Title: Clostridioides difficile glgD Glycogen biosynthesis protein

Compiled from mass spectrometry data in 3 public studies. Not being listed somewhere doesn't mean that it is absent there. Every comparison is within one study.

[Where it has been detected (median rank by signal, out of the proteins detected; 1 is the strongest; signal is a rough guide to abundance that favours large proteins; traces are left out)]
cultured cells — no. 120 of 1900 (1 study)
cultured cells (Clostridioides difficile with Agathobacter rectalis) — no. 120 of 1700 (1 study)
spores — no. 260 of 1100 (1 study)

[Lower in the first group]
spores of Clostridioides difficile 630 vs vegetative cells of Clostridioides difficile 630 grown in culture; spores vs vegetative cells: 8.4-fold (n=3)